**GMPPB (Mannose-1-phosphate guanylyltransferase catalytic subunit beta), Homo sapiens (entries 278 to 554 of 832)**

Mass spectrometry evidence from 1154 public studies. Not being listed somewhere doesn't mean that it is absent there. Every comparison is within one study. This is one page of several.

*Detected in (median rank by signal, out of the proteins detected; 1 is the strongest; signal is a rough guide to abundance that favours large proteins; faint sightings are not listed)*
neural progenitor cells	rank 2000 of 7300 (3 studies, 1800 to 2400)
hippocampal graft (Homo sapiens with Mus musculus)	rank 2100 of 7600 (1 study)
DKFZ-BT66 cells	rank 1800 of 5700 (1 study)
bone marrow mesenchymal progenitor cells	rank 1400 of 3500 (1 study)
granulosa cells	rank 1500 of 4000 (4 studies, 940 to 1800)
HEK293T cells	rank 1800 of 5500 (41 studies, middle half 1400 to 2300)
pleura	rank 1800 of 5500 (1 study)
cardiac fibroblasts	rank 1400 of 3200 (2 studies, 1300 to 1400)
medulla oblongata	rank 1300 of 2900 (1 study)
HFF-1 cells (Homo sapiens with Monkeypox virus)	rank 1300 of 3000 (1 study)
stem cell-derived cardiomyocyte aggregates	rank 1500 of 4000 (1 study)
T47D cells	rank 1700 of 4800 (7 studies, 1500 to 2300)
RPTEC/TERT1 cells	rank 1400 of 3300 (2 studies)
NCH82 cells	rank 1200 of 2600 (1 study)
HFF-1 cells (Homo sapiens with Human betaherpesvirus 5)	rank 1700 of 5100 (1 study)
U2OS cells	rank 1800 of 5200 (18 studies, middle half 1600 to 2700)
lung microvascular endothelial cells	rank 1700 of 4600 (1 study)
SK-BR-3 cells	rank 1800 of 5600 (3 studies, 1800 to 2700)
HFFF2 cells (Homo sapiens with Human betaherpesvirus 5)	rank 2000 of 6800 (1 study)
WPMY-1 cells	rank 1400 of 3100 (1 study)
OVSAHO cells	rank 1700 of 5000 (1 study)
umbilical vein endothelial cells	rank 1800 of 5600 (4 studies, 1700 to 2200)
skin-derived mast cells	rank 1600 of 4100 (1 study)
SNU-423 cells	rank 2000 of 6600 (1 study)
iPSC-derived neurons	rank 2100 of 6900 (5 studies, 1400 to 3400)
drain fluid	rank 950 of 1500 (1 study)
fibroblasts (Homo sapiens with human cytomegalovirus)	rank 2000 of 6600 (1 study)
prefrontal cortex	rank 1800 of 5100 (2 studies, 860 to 2700)
tumor interstitial fluid	rank 1200 of 2200 (1 study)
substantia nigra	rank 1800 of 5000 (2 studies)
surgical drain fluid	rank 1000 of 1700 (1 study)
cerebral cortex	rank 1900 of 5500 (4 studies, 1300 to 3700)
urothelial tumoroids	rank 1500 of 3800 (1 study)
adipose tissue mast cells	rank 1400 of 3000 (1 study)
SKOV3-IP1 cells	rank 2000 of 6300 (1 study)
iPSC-derived podocytes	rank 1500 of 3400 (1 study)
medulloblastoma tumor	rank 2300 of 8300 (1 study)
air-liquid interface bronchial epithelial cultures (Homo sapiens with Rhinovirus C)	rank 1100 of 1900 (1 study)
pheochromocytoma cells	rank 1500 of 3600 (1 study)
aortic endothelial cells	rank 2000 of 6100 (2 studies)
brain	rank 1800 of 4900 (4 studies, 690 to 3500)
subcutaneous adipose tissue	rank 1700 of 4800 (2 studies, 1600 to 1900)
MelJuSo cells	rank 2100 of 6700 (1 study)
143B cells	rank 1700 of 4500 (1 study)
iPSC-derived myoblasts	rank 1900 of 5700 (1 study)
LP-1 cells	rank 2300 of 8100 (1 study)
HL-60 cells	rank 1900 of 5500 (4 studies, 1200 to 2900)
HMEC-1 cells	rank 1500 of 3300 (1 study)
teratoma	rank 1500 of 3400 (1 study)
frontal cortex	rank 1600 of 4100 (3 studies, 1500 to 2400)
EBC-1 cells	rank 2100 of 7100 (1 study)
induced neurons	rank 2000 of 6200 (5 studies, 1200 to 3400)
meningioma	rank 1200 of 2100 (1 study)
anterior lens capsule	rank 1900 of 5500 (1 study)
hepatocyte spheroids	rank 1400 of 3200 (3 studies, 1200 to 2000)
metastatic pancreatic ductal adenocarcinoma tumor	rank 2100 of 7000 (1 study)
Calu-3 cells	rank 2200 of 7400 (2 studies, 1600 to 2800)
Huh-7 Lunet cells	rank 1300 of 2700 (1 study)
induced regulatory T cells	rank 1500 of 3500 (1 study)
A431 cells	rank 2300 of 7900 (3 studies, 2100 to 4400)
leukemic stem/progenitor cells	rank 2300 of 7800 (1 study)
pancreatic β-like cell spheroids	rank 1300 of 2400 (1 study)
HepG2 cells	rank 2000 of 6000 (20 studies, middle half 1800 to 2600)
epidermis of skin equivalent	rank 1600 of 3700 (1 study)
brain organoids (Homo sapiens with Oropouche virus)	rank 1900 of 5200 (1 study)
fibroblasts	rank 2200 of 6800 (5 studies, 1200 to 3500)
induced pluripotent stem cells	rank 2300 of 7700 (14 studies, middle half 1500 to 2700)
melanoma tumor	rank 1400 of 2700 (1 study)
MDA-MB-468 cells	rank 2100 of 6200 (4 studies, 1900 to 3000)
synovial membrane	rank 2200 of 7000 (1 study)
SH-SY5Y cells	rank 2300 of 7500 (11 studies, middle half 1700 to 2600)
DLD-1 cells	rank 1700 of 4200 (8 studies, middle half 1600 to 1800)
WM239A cells	rank 2300 of 7200 (1 study)
AGS cells	rank 1900 of 5300 (3 studies, 1400 to 2000)
MCF10A cells	rank 2100 of 6000 (8 studies, middle half 1700 to 2300)
Huh7 cells (Homo sapiens with SARS coronavirus)	rank 2100 of 6500 (1 study)
kidney tubulointerstitium	rank 2200 of 6800 (1 study)
mammary epithelial and breast cancer cell lines	rank 1800 of 4300 (1 study)
KGN cells	rank 1700 of 4100 (3 studies, 1500 to 1800)
GAMG cells	rank 2200 of 7000 (2 studies, 1900 to 2600)
OE33 cells	rank 2000 of 5500 (1 study)
HEK293 cells	rank 2200 of 6800 (37 studies, middle half 1500 to 2500)
SUM159PT cells	rank 2000 of 5600 (5 studies, 1300 to 3800)
dentate gyrus	rank 1900 of 4900 (1 study)
oocytes	rank 1200 of 1900 (1 study)
HEK293 Flp-In cells	rank 2500 of 8400 (1 study)
SW620 cells	rank 2200 of 6700 (4 studies, 1400 to 3300)
cerebral organoids	rank 2200 of 6500 (6 studies, 850 to 3400)
Huh7 cells (Homo sapiens with Severe acute respiratory syndrome coronavirus 2)	rank 2100 of 5900 (2 studies, 1700 to 2500)
CD34+ hematopoietic stem/progenitor cells	rank 2300 of 7000 (1 study)
TT cells	rank 2500 of 8100 (1 study)
A375R cells	rank 2100 of 5600 (1 study)
mesangial cells	rank 2300 of 6800 (1 study)
KM12L4a cells	rank 2100 of 5600 (1 study)
293T cells (Homo sapiens with Severe acute respiratory syndrome coronavirus 2)	rank 2400 of 7600 (1 study)
AC16 cells (Homo sapiens with Severe acute respiratory syndrome coronavirus 2)	rank 1800 of 4400 (1 study)
SW480 and SW620 cells	rank 1700 of 3700 (1 study)
Jurkat cells	rank 2200 of 6500 (14 studies, middle half 1600 to 2500)
COR-L24 cells	rank 2600 of 8500 (1 study)
liver spheroids	rank 2100 of 5900 (1 study)
SW480 cells	rank 2300 of 6900 (7 studies, 1000 to 3100)
luminal progenitor cells	rank 2100 of 5800 (1 study)
MCF-7 cells	rank 1900 of 4600 (28 studies, middle half 1400 to 2300)
iPSC-derived astrocytes	rank 2300 of 6800 (4 studies, 1000 to 3300)
SCC61 cells	rank 1600 of 3300 (1 study)
thyroid	rank 1300 of 2200 (1 study)
HT-29 cells	rank 2600 of 8300 (4 studies, 2200 to 3100)
HK-2 cells (Homo sapiens with Severe acute respiratory syndrome coronavirus 2)	rank 1800 of 4300 (1 study)
Huh7 cells	rank 2400 of 7500 (8 studies, middle half 1400 to 3000)
OVCAR-3 cells	rank 2600 of 8700 (2 studies, 1500 to 3700)
PSN1 cells	rank 2700 of 8900 (1 study)
cancer cell lines	rank 2300 of 6900 (2 studies, 2200 to 2500)
thrombus	rank 1400 of 2300 (1 study)
SW48 cells	rank 1600 of 3400 (1 study)
T24 cells	rank 2500 of 7700 (2 studies, 2400 to 2600)
NCI-H838 cells	rank 1600 of 3100 (1 study)
cytotrophoblast progenitor cells	rank 1500 of 2900 (1 study)
fibroblasts (Homo sapiens with Murine respirovirus)	rank 2400 of 7300 (1 study)
osteosarcoma cells	rank 2400 of 7100 (1 study)
SupT1 cells	rank 1400 of 2300 (1 study)
dermal lymphatic endothelial cells	rank 2000 of 4600 (1 study)
skeletal muscle	rank 1700 of 3700 (6 studies, 190 to 2200)
Flp-In T-REx 293 cells	rank 2600 of 8300 (1 study)
ARPE-19 cells	rank 2300 of 6600 (2 studies, 1500 to 3100)
myoblasts	rank 1500 of 2700 (2 studies, 1300 to 1700)
kidney cortex	rank 1600 of 3100 (3 studies, 580 to 2100)
giant cell tumor of bone cells	rank 2400 of 7000 (1 study)
B-ALL cells	rank 1200 of 1800 (1 study)
cultured adipocytes	rank 2200 of 6000 (1 study)
RC-K8 cells	rank 2600 of 7800 (1 study)
dermis	rank 1500 of 2500 (2 studies, 1100 to 1800)
HK-2 cells	rank 2000 of 4600 (2 studies, 1900 to 2000)
THP-1 macrophages	rank 2000 of 4800 (8 studies, middle half 1700 to 2300)
293T cells	rank 2100 of 5400 (2 studies, 1800 to 2400)
JSQ-3 cells	rank 1700 of 3300 (1 study)
NCI-H1568 cells	rank 2500 of 7200 (1 study)
SIG-M5 cells	rank 2200 of 5800 (1 study)
MDA-MB-231 cells	rank 2000 of 4900 (30 studies, middle half 1700 to 2600)
right atrium	rank 2100 of 5200 (2 studies)
OKF6/TERT1 cells	rank 1900 of 4100 (1 study)
MDA-MB-231-LM2 cells	rank 2200 of 5600 (1 study)
HEL cells	rank 2200 of 5500 (1 study)
JHOC-5 cells	rank 2400 of 6900 (2 studies, 1800 to 3100)
Ramos cells	rank 2400 of 6600 (3 studies, 1800 to 2500)
H226 cells	rank 1700 of 3100 (1 study)
A375 cells	rank 2300 of 6000 (12 studies, middle half 1900 to 3100)
OE19 cells	rank 1700 of 3200 (1 study)
uterine fluid	rank 1500 of 2400 (1 study)
white matter	rank 1800 of 3600 (3 studies, 1400 to 2200)
left atrium	rank 2200 of 5300 (1 study)
pluripotent stem cell-derived neurons	rank 1900 of 4100 (1 study)
mitral valve	rank 1600 of 3000 (1 study)
colon submucosa/wall	rank 1600 of 3000 (1 study)
myoblasts (Homo sapiens with Zika virus)	rank 1700 of 3300 (1 study)
infrarenal aorta	rank 1400 of 2300 (1 study)
THP-1 cells	rank 2200 of 5500 (14 studies, middle half 1800 to 2400)
skin mast cells	rank 1600 of 2900 (1 study)
HCT116 cells	rank 2300 of 5700 (28 studies, middle half 1900 to 2500)
HaCaT cells	rank 2500 of 7100 (4 studies, 2500 to 2800)
RPE1 cells	rank 1900 of 3800 (4 studies, 1400 to 2400)
cortical organoids	rank 2100 of 4900 (4 studies, 1600 to 3100)
urinary bladder	rank 2000 of 4600 (1 study)
LGG275 astrocytoma cells	rank 2200 of 5300 (1 study)
heart left ventricle	rank 2200 of 5500 (3 studies, 1400 to 3000)
HT-1080 cells	rank 2800 of 8200 (3 studies, 1500 to 5100)
A549 cells	rank 2400 of 6500 (22 studies, middle half 2100 to 2800)
HFFF2 cells	rank 2500 of 6700 (1 study)
circulating osteoprogenitor cells	rank 1600 of 2900 (1 study)
GSC456 glioblastoma stem cells	rank 2500 of 7000 (1 study)
mobilized peripheral blood CD34+ cells	rank 2800 of 8300 (1 study)
colon cancer cells	rank 2400 of 6100 (1 study)
skull	rank 2000 of 4200 (2 studies, 1800 to 2200)
SK-N-SH cells (Homo sapiens with Severe acute respiratory syndrome coronavirus 2)	rank 2100 of 4600 (1 study)
macrophages	rank 1800 of 3600 (2 studies, 1600 to 2100)
epidermis	rank 1600 of 2600 (1 study)
meninges	rank 1700 of 3100 (1 study)
left ventricle myocardium	rank 1600 of 2800 (1 study)
HepAD38 cells	rank 2000 of 4400 (1 study)
trophoblast stem cells	rank 2200 of 5200 (2 studies, 1700 to 2800)
cardiac organoids	rank 2200 of 5200 (2 studies, 2100 to 2400)
H9 embryonic stem cells	rank 2100 of 4600 (1 study)
CD3+ T cells	rank 1700 of 3100 (1 study)
Caco-2 cells	rank 2200 of 4900 (6 studies, 1600 to 3800)
MOLM-13 cells	rank 2700 of 7600 (2 studies, 2400 to 3000)
iPSC-derived cardiomyocytes	rank 2400 of 6000 (5 studies, 1700 to 3300)
CD4+ T cells	rank 2700 of 7700 (2 studies, 1400 to 4000)
GP2d cells	rank 2500 of 6200 (1 study)
iris	rank 1600 of 2800 (1 study)
92-1 cells	rank 1700 of 2900 (1 study)
THP-1 cells (Homo sapiens with Mycobacterium marinum)	rank 1700 of 3100 (1 study)
cultured breast cell line	rank 2600 of 6900 (1 study)
monocytes	rank 1700 of 3000 (3 studies, 710 to 1900)
ES-2 cells	rank 2200 of 4800 (1 study)
LUHMES cells	rank 2200 of 4700 (2 studies, 2000 to 2300)
SiHa cells (Homo sapiens with Human papillomavirus type 16)	rank 2000 of 3900 (1 study)
small airway	rank 1600 of 2600 (1 study)
A549-ACE2 cells (Homo sapiens with Severe acute respiratory syndrome-related coronavirus)	rank 2400 of 5700 (1 study)
U1 cells (Homo sapiens with Human immunodeficiency virus 1)	rank 2500 of 6400 (1 study)
HepaRG cells	rank 1500 of 2300 (2 studies)
PC-3 and PC-3M cells	rank 1600 of 2600 (1 study)
1BR3-hTERT cells	rank 2700 of 7400 (1 study)
KM12 cells	rank 2300 of 5500 (2 studies, 2000 to 2700)
midbrain organoids	rank 2500 of 6300 (1 study)
visceral adipose tissue	rank 1600 of 2500 (1 study)
OCI-AML3 cells	rank 2300 of 5200 (2 studies, 1800 to 2800)
Capan-2 cells	rank 1900 of 3700 (2 studies, 1600 to 2200)
Hs 578T cells	rank 2400 of 5600 (2 studies, 2100 to 2700)
craniopharyngioma	rank 2300 of 5300 (1 study)
carotid artery	rank 1500 of 2200 (1 study)
MRC-5 cells (Homo sapiens with Simian adenovirus Y25 with Severe acute respiratory syndrome coronavirus 2)	rank 2500 of 5900 (1 study)
trigeminal ganglion	rank 1500 of 2300 (1 study)
sputum	rank 1500 of 2200 (2 studies, 1200 to 1800)
RMG-1 cells	rank 1600 of 2500 (1 study)
UPMD2 cells	rank 1800 of 3200 (1 study)
UM-UC-3 cells	rank 2300 of 5200 (1 study)
BE(2)-C cells	rank 2800 of 7400 (1 study)
PNT1A cells	rank 2400 of 5300 (1 study)
BJ fibroblasts	rank 1600 of 2500 (1 study)
hepatic progenitor cells	rank 1900 of 3400 (1 study)
OCI-AML2 cells	rank 2400 of 5200 (2 studies, 2200 to 2600)
OCI-AML5 cells	rank 2500 of 5900 (1 study)
hTERT-BJ-5ta fibroblasts	rank 1600 of 2300 (1 study)
ME-1 cells	rank 2500 of 5800 (1 study)
RKO cells	rank 2400 of 5200 (7 studies, 1800 to 3300)
SKM-1 cells	rank 2600 of 6000 (1 study)
AML blasts	rank 2500 of 5800 (2 studies, 2100 to 2900)
left ventricle	rank 2300 of 5000 (5 studies, 1700 to 2900)
colorectal cancer organoid cells	rank 2300 of 4700 (2 studies, 2100 to 2500)
HAP1 cells	rank 2800 of 7000 (10 studies, middle half 2700 to 3900)
U937 cells	rank 2500 of 5800 (5 studies, 2000 to 4300)
HaCaT cells (Homo sapiens with Human alphaherpesvirus 1)	rank 2500 of 5800 (1 study)
interventricular septum	rank 2500 of 5400 (1 study)
A549 cells (Homo sapiens with Severe acute respiratory syndrome coronavirus 2)	rank 2100 of 4100 (4 studies, 1800 to 2900)
SK-N-BE(2)-C cells	rank 2300 of 4700 (1 study)
Flp-In 293 cells	rank 2900 of 7700 (1 study)
NCI-H23 cells	rank 2500 of 5400 (2 studies, 1300 to 3600)
SNU-C5 cells (Homo sapiens with Escherichia coli)	rank 3200 of 9100 (1 study)
hepatic stellate cells	rank 2700 of 6400 (1 study)
conventional CD4+ T cells	rank 1800 of 3000 (1 study)
HPAF-II cells	rank 2100 of 3800 (2 studies, 1700 to 2500)
A549 cells (Homo sapiens with Simian adenovirus Y25 with Severe acute respiratory syndrome coronavirus 2)	rank 2700 of 6400 (1 study)
HGEK-16 gingival keratinocytes (Homo sapiens with Aggregatibacter actinomycetemcomitans)	rank 2000 of 3300 (1 study)
NCI-H292 cells	rank 2600 of 6000 (1 study)
SK-OV-3 cells	rank 2400 of 4900 (2 studies, 1900 to 2800)
temporal lobe	rank 2100 of 3800 (1 study)
ECRF24 cells	rank 2000 of 3300 (1 study)
sonicate fluid	rank 1800 of 2700 (1 study)
A-498 cells	rank 2900 of 7400 (1 study)
A1847 cells	rank 2300 of 4400 (1 study)
HEL92.1.7 cells	rank 2600 of 5800 (1 study)
occipital cortex	rank 2100 of 3800 (1 study)
VL-17A cells	rank 2700 of 6100 (1 study)
HGEK-16 gingival keratinocytes (Homo sapiens with Aggregatibacter aphrophilus)	rank 2000 of 3300 (1 study)
myotubes	rank 1700 of 2500 (3 studies, 1200 to 2400)
A549 cells (Homo sapiens with Influenza B virus)	rank 2500 of 5300 (1 study)
embryonic stem cells	rank 2900 of 7200 (5 studies, 2000 to 4500)
AML cells	rank 2600 of 5800 (4 studies, 1200 to 3800)
HCC1937 cells	rank 2200 of 4100 (1 study)
THP-1 macrophages (Homo sapiens with Vaccinia virus)	rank 3000 of 7200 (1 study)
intracellular in epithelial cells (Pseudomonas aeruginosa with Homo sapiens)	rank 2300 of 4200 (1 study)
PLB-985 cells	rank 2700 of 5900 (1 study)
Mono-Mac-6 cells	rank 2700 of 6000 (1 study)
NT2-D1 cells	rank 2400 of 4800 (1 study)
pancreatic cancer cells	rank 2900 of 7000 (2 studies, 2400 to 3500)
MRC-5 cells	rank 2700 of 5900 (1 study)
EOL-1 cells	rank 2700 of 5900 (1 study)
AsPC-1 cells	rank 2600 of 5300 (2 studies, 1600 to 3600)
Ewing sarcoma xenograft tumors (Homo sapiens with Mus musculus)	rank 2600 of 5600 (1 study)
MD55A3 cells	rank 3100 of 7700 (1 study)
AMO-1 cells	rank 2600 of 5300 (1 study)
Tig120 fibroblasts	rank 2100 of 3500 (1 study)
HPAC cells	rank 2300 of 4300 (2 studies, 1700 to 3000)
tumor pericytes	rank 2600 of 5600 (1 study)
HGEK-16 gingival keratinocytes (Homo sapiens with Aggregatibacter aphrophilus with Aggregatibacter actinomycetemcomitans)	rank 2100 of 3300 (1 study)
HMC3 cells	rank 3200 of 8100 (2 studies, 1500 to 4900)
Hep3B2.1-7 cells	rank 2900 of 6600 (1 study)
glioblastoma tumor	rank 2000 of 3100 (1 study)